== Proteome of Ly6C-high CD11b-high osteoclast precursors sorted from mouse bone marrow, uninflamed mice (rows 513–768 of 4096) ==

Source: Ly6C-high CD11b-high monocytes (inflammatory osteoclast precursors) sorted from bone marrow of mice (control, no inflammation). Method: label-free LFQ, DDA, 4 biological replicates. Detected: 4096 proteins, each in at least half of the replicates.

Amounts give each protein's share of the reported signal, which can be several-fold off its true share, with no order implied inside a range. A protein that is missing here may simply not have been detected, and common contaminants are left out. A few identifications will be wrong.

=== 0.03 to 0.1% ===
- Acat1
- Acin1
- Adss1
- Api5
- Arhgap17
- Atp5pb
- Atp5po
- Blmh
- Bloc1s5
- Cacybp
- Celf2
- Chmp4b
- Cmpk1
- Copb2
- Cox6b1
- Cyfip1
- Dld
- Dnm2
- Eftud2
- Eif3l
- Eif4g1
- Elmo1
- Erh
- Gstp1/Gstp2
- Gusb
- H2-K1
- H2az2/H2az1
- Hbb-b1
- Hdac1
- Hprt1
- Immt
- Impdh2
- Itgal
- Lrp1
- Mpeg1
- Nans
- Niban1
- Nnt
- Nop56
- Phb1
- Prdx4
- Psat1
- Psma3
- Psmc3
- Psmc6
- Pycard
- Rab1b
- Rab5c
- Ranbp2
- Rbm14
- Rbm3
- Rpl27a
- Ruvbl2
- Safb
- Sf1
- Sf3a1
- Smchd1
- Snrnp70
- Snrpd3
- Srrt
- Suclg1
- Syk
- Thrap3
- Tpd52
- Ube2l3
- Usp5
- Vdac1
- Xpo1

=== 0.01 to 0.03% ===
- Aars1
- Acaa1a
- Acadl
- Actr1a
- Adss2
- Ahsa1
- Ak2
- Aldh1b1
- Alox5ap
- Alyref
- Anxa7
- Ap2a2
- Apex1
- Arhgap1
- Atp5f1c
- Atp5mf
- Atp5mg
- Atp6v1e1
- Bzw1
- Cand1
- Capn2
- Caprin1
- Cat
- Cdc37
- Cdc5l
- Clint1
- Cnbp
- Cnn2
- Copg1
- Csrp1
- Ctsa
- Ctsc
- Ctsd
- Cyc1
- Ddx17
- Dhrs1
- Dock10
- Ehd4
- Eif3e
- Eif3g
- Eif3h
- Eif3i
- Erap1
- Erp44
- Esd
- Etfb
- Ethe1
- Fabp5
- FAM120A
- Fbl
- Fdps
- Fen1
- Fis1
- Flii
- Fubp1
- G3bp1
- Gars1
- Git2
- Glg1
- Glo1
- Glrx3
- Gmps
- Grb2
- Gspt1
- Gsto1
- Gvin1
- Hdgf
- Hdlbp
- Hexa
- Hexb
- Hint1
- Hnrnpll
- Hsd17b4
- Iars1
- Idh3a
- Ifitm3
- Ikbkb
- Ilk
- Lamp1
- Larp1
- Lars1
- Lrpprc
- Lrrfip1
- Luc7l2
- Lyn
- Man2b1
- Map2k1
- Mapkapk2
- Metap2
- Mob1a/Mob1b
- Mogs
- Mpst
- Mtpn
- Nampt
- Nap1l1
- Nap1l4
- Ncf4
- Ndufs1
- Nop58
- Nucb1
- Nucks1
- Nudc
- Pck2
- Pdlim1
- Pds5a
- Pebp1
- Pfas
- Pfkp
- Plin3
- Pnkp
- Ppp2ca
- Prep
- Prkcsh
- Prrc2c
- Psma2
- Psma4
- Psmb1
- Psmb2
- Psmb4
- Psmc1
- Psmc2
- Psmc5
- Psmd11
- Psmd3
- Ptges3
- Ptgr1
- Puf60
- Pxn
- Rab11b/Rab11a
- Rab32
- Rab8a
- Ranbp1
- Rars1
- Rbbp7
- Rcc1
- Rpa1
- Rpl24
- Rpl9
- Rps24
- Rps26
- Rps29
- Rtcb
- Ruvbl1
- S100a9
- Sae1
- Sarnp
- Sars1
- Sdhb
- Sec23b
- Sec31a
- Sec61a1
- Septin11
- Septin9
- Sh3bgrl
- Smarca4
- Smpdl3a
- Snrpb/Snrpn
- Snx2
- Snx5
- Sp100
- Spcs2
- Srrm2
- Srsf2
- Srsf3
- Ssr4
- St13
- Stat3
- Stk4
- Sub1
- Sumo2
- Tapbp
- Tmem43
- Tmod3
- Tmsb10
- Top2b
- Tor1aip1
- Tpp2
- Tra2b
- Tuba4a
- U2af2
- Uba2
- Ube2n
- Upf1
- Usp38
- Vamp8
- Vasp
- Vps35
- Vrk1